Title: Rattus norvegicus Comp (Cartilage oligomeric matrix protein)

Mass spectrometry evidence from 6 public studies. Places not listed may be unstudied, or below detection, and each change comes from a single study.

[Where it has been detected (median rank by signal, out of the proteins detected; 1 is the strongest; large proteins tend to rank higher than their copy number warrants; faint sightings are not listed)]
* tendon [rank 55 of 220 (1 study)]
* RCS cells [rank 780 of 3400 (1 study)]
* spinal cord [rank 3000 of 7100 (1 study)]
* PC12 cells [rank 2400 of 3900 (1 study)]

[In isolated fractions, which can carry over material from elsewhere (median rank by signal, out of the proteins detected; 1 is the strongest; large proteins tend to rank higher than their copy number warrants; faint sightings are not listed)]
* NCI-H358 cells in decellularized lung scaffold, extracellular matrix extract (Homo sapiens with Rattus norvegicus) [rank 610 of 3000 (1 study)]

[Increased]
* Tbx18 transduction vs GFP transduction, in neonatal rat ventricular myocytes in culture: 1.6x (n=5)